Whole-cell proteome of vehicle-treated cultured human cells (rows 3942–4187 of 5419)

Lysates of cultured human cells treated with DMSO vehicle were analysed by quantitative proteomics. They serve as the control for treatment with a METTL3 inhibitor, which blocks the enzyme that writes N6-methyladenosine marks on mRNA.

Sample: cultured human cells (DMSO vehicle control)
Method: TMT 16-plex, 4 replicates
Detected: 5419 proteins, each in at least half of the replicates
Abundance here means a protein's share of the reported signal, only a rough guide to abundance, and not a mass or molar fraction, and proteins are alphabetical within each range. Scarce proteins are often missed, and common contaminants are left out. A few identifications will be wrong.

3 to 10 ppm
ABCB6 ATP-binding cassette sub-family B member 6 [Q9NP58]
ABCD4 Lysosomal cobalamin transporter ABCD4 [O14678]
ABRAXAS1 BRCA1-A complex subunit Abraxas 1 [Q6UWZ7]
ACP6 Lysophosphatidic acid phosphatase type 6 [Q9NPH0]
ADAMTS15 A disintegrin and metalloproteinase with thrombospondin motifs 15 [Q8TE58]
ADGRL2 Adhesion G protein-coupled receptor L2 [O95490]
ADO 2-aminoethanethiol dioxygenase [Q96SZ5]
ADPGK ADP-dependent glucokinase [Q9BRR6]
AHR Aryl hydrocarbon receptor [P35869]
AKT1S1 Proline-rich AKT1 substrate 1 [Q96B36]
ALAS1 5-aminolevulinate synthase, non-specific, mitochondrial [P13196]
ALG9 Alpha-1,2-mannosyltransferase ALG9 [Q9H6U8]
ANKRD13A Ankyrin repeat domain-containing protein 13A [Q8IZ07]
ANTXR1 Anthrax toxin receptor 1 [Q9H6X2]
ANXA13 Annexin A13 [P27216]
APOBEC3B DNA dC->dU-editing enzyme APOBEC-3B [Q9UH17]
APOOL MICOS complex subunit MIC27 [Q6UXV4]
APPL2 DCC-interacting protein 13-beta [Q8NEU8]
ARAP3 Arf-GAP with Rho-GAP domain, ANK repeat and PH domain-containing protein 3 [Q8WWN8]
ARHGEF28 Rho guanine nucleotide exchange factor 28 [Q8N1W1]
ARL13B ADP-ribosylation factor-like protein 13B [Q3SXY8]
ATG9A Autophagy-related protein 9A [Q7Z3C6]
ATP5MF ATP synthase F(0) complex subunit f, mitochondrial [P56134]
BAZ1B Tyrosine-protein kinase BAZ1B [Q9UIG0]
BCAS2 Pre-mRNA-splicing factor SPF27 [O75934]
BLTP2 Bridge-like lipid transfer protein family member 2 [Q14667]
BMI1 Polycomb complex protein BMI-1 [P35226]
BRAT1 Integrator complex assembly factor BRAT1 [Q6PJG6]
BUD23 18S rRNA (guanine-N(7))-methyltransferase [O43709]
CACNA2D1 Voltage-dependent calcium channel subunit alpha-2/delta-1 [P54289]
CCNT1 Cyclin-T1 [O60563]
CCNY Cyclin-Y [Q8ND76]
CD40 Tumor necrosis factor receptor superfamily member 5 [P25942]
CDK5RAP1 Mitochondrial tRNA methylthiotransferase CDK5RAP1 [Q96SZ6]
CEBPZ CCAAT/enhancer-binding protein zeta [Q03701]
CEPT1 Choline/ethanolaminephosphotransferase 1 [Q9Y6K0]
CFP Properdin [P27918]
CHCHD1 Small ribosomal subunit protein mS37 [Q96BP2]
CHCHD4 Mitochondrial intermembrane space import and assembly protein 40 [Q8N4Q1]
CLCN5 H(+)/Cl(-) exchange transporter 5 [P51795]
CNNM4 Metal transporter CNNM4 [Q6P4Q7]
COA4 Cytochrome c oxidase assembly factor 4 homolog, mitochondrial [Q9NYJ1]
COG1 Conserved oligomeric Golgi complex subunit 1 [Q8WTW3]
COL13A1 Collagen alpha-1(XIII) chain [Q5TAT6]
COLGALT2 Procollagen galactosyltransferase 2 [Q8IYK4]
COQ6 Ubiquinone biosynthesis monooxygenase COQ6, mitochondrial [Q9Y2Z9]
COQ7 NADPH-dependent 3-demethoxyubiquinone 3-hydroxylase, mitochondrial [Q99807]
CTSH Pro-cathepsin H [P09668]
CTTNBP2NL CTTNBP2 N-terminal-like protein [Q9P2B4]
DCAF11 DDB1- and CUL4-associated factor 11 [Q8TEB1]
DCTN6 Dynactin subunit 6 [O00399]
DDI2 Protein DDI1 homolog 2 [Q5TDH0]
DDX55 ATP-dependent RNA helicase DDX55 [Q8NHQ9]
DICER1 Endoribonuclease Dicer [Q9UPY3]
DIP2B Disco-interacting protein 2 homolog B [Q9P265]
DMAC2L ATP synthase subunit s, mitochondrial [Q99766]
DNAJB14 DnaJ homolog subfamily B member 14 [Q8TBM8]
DNAJC9 DnaJ homolog subfamily C member 9 [Q8WXX5]
DOCK1 Dedicator of cytokinesis protein 1 [Q14185]
EFHD1 EF-hand domain-containing protein D1 [Q9BUP0]
EHMT2 Histone-lysine N-methyltransferase EHMT2 [Q96KQ7]
EIF2AK2 Interferon-induced, double-stranded RNA-activated protein kinase [P19525]
EIF2B4 Translation initiation factor eIF2B subunit delta [Q9UI10]
ELOVL1 Very long chain fatty acid elongase 1 [Q9BW60]
ELP1 Elongator complex protein 1 [O95163]
EMC4 ER membrane protein complex subunit 4 [Q5J8M3]
ERBB2 Receptor tyrosine-protein kinase erbB-2 [P04626]
ERCC6L DNA excision repair protein ERCC-6-like [Q2NKX8]
ERO1B ERO1-like protein beta [Q86YB8]
EXOSC1 Exosome complex component CSL4 [Q9Y3B2]
EXTL2 Exostosin-like 2 [Q9UBQ6]
FADS3 Fatty acid desaturase 3 [Q9Y5Q0]
FAM177A1 Protein FAM177A1 [Q8N128]
FAM3A Protein FAM3A [P98173]
FAM83G Protein FAM83G [A6ND36]
FAM8A1 Protein FAM8A1 [Q9UBU6]
FBLN1 Fibulin-1 [P23142]
FBXL2 F-box/LRR-repeat protein 2 [Q9UKC9]
FBXO22 F-box only protein 22 [Q8NEZ5]
FRMD5 FERM domain-containing protein 5 [Q7Z6J6]
FYCO1 FYVE and coiled-coil domain-containing protein 1 [Q9BQS8]
GALK1 Galactokinase [P51570]
GLYR1 Cytokine-like nuclear factor N-PAC [Q49A26]
GORAB RAB6-interacting golgin [Q5T7V8]
GOSR2 Golgi SNAP receptor complex member 2 [O14653]
GPHN Gephyrin [Q9NQX3]
GPN1 GPN-loop GTPase 1 [Q9HCN4]
GTF2E1 General transcription factor IIE subunit 1 [P29083]
GTF2E2 Transcription initiation factor IIE subunit beta [P29084]
GTF2F1 General transcription factor IIF subunit 1 [P35269]
GUF1 Translation factor GUF1, mitochondrial [Q8N442]
H1-0 Histone H1.0 [P07305]
HBEGF Proheparin-binding EGF-like growth factor [Q99075]
HDAC6 Protein deacetylase HDAC6 [Q9UBN7]
HEXIM2 Protein HEXIM2 [Q96MH2]
HSCB Iron-sulfur cluster co-chaperone protein HscB [Q8IWL3]
HTT Huntingtin [P42858]
INCENP Inner centromere protein [Q9NQS7]
INPP5A Inositol polyphosphate-5-phosphatase A [Q14642]
INTS12 Integrator complex subunit 12 [Q96CB8]
INTS4 Integrator complex subunit 4 [Q96HW7]
INTS8 Integrator complex subunit 8 [Q75QN2]
IRF2BP2 Interferon regulatory factor 2-binding protein 2 [Q7Z5L9]
IRS2 Insulin receptor substrate 2 [Q9Y4H2]
ITM2B Integral membrane protein 2B [Q9Y287]
ITSN2 Intersectin-2 [Q9NZM3]
KATNB1 Katanin p80 WD40 repeat-containing subunit B1 [Q9BVA0]
KCNN4 Intermediate conductance calcium-activated potassium channel protein 4 [O15554]
KEAP1 Kelch-like ECH-associated protein 1 [Q14145]
KIF1B Kinesin-like protein KIF1B [O60333]
KIF4A Chromosome-associated kinesin KIF4A [O95239]
KIFBP KIF-binding protein [Q96EK5]
KYAT3 Kynurenine--oxoglutarate transaminase 3 [Q6YP21]
LANCL1 Glutathione S-transferase LANCL1 [O43813]
LMCD1 LIM and cysteine-rich domains protein 1 [Q9NZU5]
LPCAT4 Lysophospholipid acyltransferase LPCAT4 [Q643R3]
LYPLAL1 Lysophospholipase-like protein 1 [Q5VWZ2]
MAP4K5 Mitogen-activated protein kinase kinase kinase kinase 5 [Q9Y4K4]
MARCHF5 E3 ubiquitin-protein ligase MARCHF5 [Q9NX47]
MCRS1 Microspherule protein 1 [Q96EZ8]
MEF2D Myocyte-specific enhancer factor 2D [Q14814]
METTL18 Histidine protein methyltransferase 1 homolog [O95568]
MFN1 Mitofusin-1 [Q8IWA4]
MICAL1 [F-actin]-monooxygenase MICAL1 [Q8TDZ2]
MILR1 Allergin-1 [Q7Z6M3]
MORC2 ATPase MORC2 [Q9Y6X9]
MOV10 Helicase MOV-10 [Q9HCE1]
MPDU1 Mannose-P-dolichol utilization defect 1 protein [O75352]
MRPS16 Small ribosomal subunit protein bS16m [Q9Y3D3]
MRPS33 Small ribosomal subunit protein mS33 [Q9Y291]
MSANTD2 Myb/SANT-like DNA-binding domain-containing protein 2 [Q6P1R3]
MTA1 Metastasis-associated protein MTA1 [Q13330]
MTMR1 Phosphatidylinositol-3-phosphate phosphatase MTMR1 [Q13613]
MTR Methionine synthase [Q99707]
MYCBP c-Myc-binding protein [Q99417]
NAGA Alpha-N-acetylgalactosaminidase [P17050]
NDC1 Nucleoporin NDC1 [Q9BTX1]
NDRG3 Protein NDRG3 [Q9UGV2]
NFKBIE NF-kappa-B inhibitor epsilon [O00221]
NHP2 H/ACA ribonucleoprotein complex subunit 2 [Q9NX24]
NMD3 60S ribosomal export protein NMD3 [Q96D46]
NR2C2AP Nuclear receptor 2C2-associated protein [Q86WQ0]
NRBP1 Nuclear receptor-binding protein [Q9UHY1]
NRDC Nardilysin [O43847]
NT5DC1 5'-nucleotidase domain-containing protein 1 [Q5TFE4]
OARD1 ADP-ribose glycohydrolase OARD1 [Q9Y530]
OSBPL11 Oxysterol-binding protein-related protein 11 [Q9BXB4]
OSTM1 Osteopetrosis-associated transmembrane protein 1 [Q86WC4]
OVCA2 Esterase OVCA2 [Q8WZ82]
PAXBP1 PAX3- and PAX7-binding protein 1 [Q9Y5B6]
PCGF2 Polycomb group RING finger protein 2 [P35227]
PDE8A High affinity cAMP-specific and IBMX-insensitive 3',5'-cyclic phosphodiesterase 8A [O60658]
PDZD8 PDZ domain-containing protein 8 [Q8NEN9]
PEG10 Retrotransposon-derived protein PEG10 [Q86TG7]
PHPT1 14 kDa phosphohistidine phosphatase [Q9NRX4]
PIK3R2 Phosphatidylinositol 3-kinase regulatory subunit beta [O00459]
PITPNA Phosphatidylinositol transfer protein alpha isoform [Q00169]
PKD2 Polycystin-2 [Q13563]
PLSCR1 Phospholipid scramblase 1 [O15162]
POLR1D DNA-directed RNA polymerases I and III subunit RPAC2 [P0DPB6]
POLR1E DNA-directed RNA polymerase I subunit RPA49 [Q9GZS1]
POLR2G DNA-directed RNA polymerase II subunit RPB7 [P62487]
POMK Protein O-mannose kinase [Q9H5K3]
PPFIA1 Liprin-alpha-1 [Q13136]
PPFIBP1 Liprin-beta-1 [Q86W92]
PPIP5K2 Inositol hexakisphosphate and diphosphoinositol-pentakisphosphate kinase 2 [O43314]
PPP6R3 Serine/threonine-protein phosphatase 6 regulatory subunit 3 [Q5H9R7]
PRPF18 Pre-mRNA-splicing factor 18 [Q99633]
PTCD1 Pentatricopeptide repeat-containing protein 1, mitochondrial [O75127]
PTCD2 Pentatricopeptide repeat-containing protein 2, mitochondrial [Q8WV60]
PTDSS2 Phosphatidylserine synthase 2 [Q9BVG9]
PTRHD1 Putative peptidyl-tRNA hydrolase PTRHD1 [Q6GMV3]
QPCT Glutaminyl-peptide cyclotransferase [Q16769]
QTRT2 Queuine tRNA-ribosyltransferase accessory subunit 2 [Q9H974]
RAF1 RAF proto-oncogene serine/threonine-protein kinase [P04049]
RASA1 Ras GTPase-activating protein 1 [P20936]
RBM15B Putative RNA-binding protein 15B [Q8NDT2]
RCN3 Reticulocalbin-3 [Q96D15]
RIN1 Ras and Rab interactor 1 [Q13671]
RNASE4 Ribonuclease 4 [P34096]
RNASET2 Ribonuclease T2 [O00584]
RNF13 E3 ubiquitin-protein ligase RNF13 [O43567]
RNF214 RING finger protein 214 [Q8ND24]
RNF5 E3 ubiquitin-protein ligase RNF5 [Q99942]
RPRD1A Regulation of nuclear pre-mRNA domain-containing protein 1A [Q96P16]
RPUSD2 Pseudouridylate synthase RPUSD2 [Q8IZ73]
RRM1 Ribonucleoside-diphosphate reductase large subunit [P23921]
RRP8 Ribosomal RNA-processing protein 8 [O43159]
RTKN Rhotekin [Q9BST9]
RTL8C Retrotransposon Gag-like protein 8C [A6ZKI3]
SCRN2 Secernin-2 [Q96FV2]
SDSL Serine dehydratase-like [Q96GA7]
SEC61G Protein transport protein Sec61 subunit gamma [P60059]
SEMA3B Semaphorin-3B [Q13214]
SEPHS1 Selenide, water dikinase 1 [P49903]
SERPINA3 Alpha-1-antichymotrypsin [P01011]
SETD3 Actin-histidine N-methyltransferase [Q86TU7]
SFSWAP Splicing factor, suppressor of white-apricot homolog [Q12872]
SFXN2 Sideroflexin-2 [Q96NB2]
SFXN4 Sideroflexin-4 [Q6P4A7]
SIAE Sialate O-acetylesterase [Q9HAT2]
SLC25A29 Mitochondrial basic amino acids transporter [Q8N8R3]
SLC29A1 Equilibrative nucleoside transporter 1 [Q99808]
SLC35A1 CMP-sialic acid transporter [P78382]
SLC35F2 Solute carrier family 35 member F2 [Q8IXU6]
SLC44A1 Choline transporter-like protein 1 [Q8WWI5]
SLC4A7 Sodium bicarbonate cotransporter 3 [Q9Y6M7]
SMAD4 Mothers against decapentaplegic homolog 4 [Q13485]
SNIP1 Smad nuclear-interacting protein 1 [Q8TAD8]
SPRY2 Protein sprouty homolog 2 [O43597]
SRA1 Steroid receptor RNA activator 1 [Q9HD15]
SREBF1 Sterol regulatory element-binding protein 1 [P36956]
ST7 Suppressor of tumorigenicity 7 protein [Q9NRC1]
STAM2 Signal transducing adapter molecule 2 [O75886]
SUPT20H Transcription factor SPT20 homolog [Q8NEM7]
SURF1 Surfeit locus protein 1 [Q15526]
TBC1D15 TBC1 domain family member 15 [Q8TC07]
TBC1D24 TBC1 domain family member 24 [Q9ULP9]
TBL3 Transducin beta-like protein 3 [Q12788]
TGFBR3 Transforming growth factor beta receptor type 3 [Q03167]
THOC3 THO complex subunit 3 [Q96J01]
THUMPD1 THUMP domain-containing protein 1 [Q9NXG2]
THUMPD3 tRNA (guanine(6)-N(2))-methyltransferase THUMP3 [Q9BV44]
TIGAR Fructose-2,6-bisphosphatase TIGAR [Q9NQ88]
TIMP4 Metalloproteinase inhibitor 4 [Q99727]
TMEM9B Transmembrane protein 9B [Q9NQ34]
TOP3A DNA topoisomerase 3-alpha [Q13472]
TP53BP2 Apoptosis-stimulating of p53 protein 2 [Q13625]
TRAPPC3 Trafficking protein particle complex subunit 3 [O43617]
TRAPPC5 Trafficking protein particle complex subunit 5 [Q8IUR0]
TRIM21 E3 ubiquitin-protein ligase TRIM21 [P19474]
TTC17 Tetratricopeptide repeat protein 17 [Q96AE7]
UAP1L1 UDP-N-acetylhexosamine pyrophosphorylase-like protein 1 [Q3KQV9]
UBASH3B Ubiquitin-associated and SH3 domain-containing protein B [Q8TF42]
UBE2G1 Ubiquitin-conjugating enzyme E2 G1 [P62253]
UHRF1 E3 ubiquitin-protein ligase UHRF1 [Q96T88]
UPF2 Regulator of nonsense transcripts 2 [Q9HAU5]
UPP1 Uridine phosphorylase 1 [Q16831]
UTP14A U3 small nucleolar RNA-associated protein 14 homolog A [Q9BVJ6]
UTP20 Small subunit processome component 20 homolog [O75691]
VKORC1 Vitamin K epoxide reductase complex subunit 1 [Q9BQB6]
VLDLR Very low-density lipoprotein receptor [P98155]
VPS18 Vacuolar protein sorting-associated protein 18 homolog [Q9P253]
YBEY Endoribonuclease YbeY [P58557]
ZC3H4 Zinc finger CCCH domain-containing protein 4 [Q9UPT8]
ZNF217 Zinc finger protein 217 [O75362]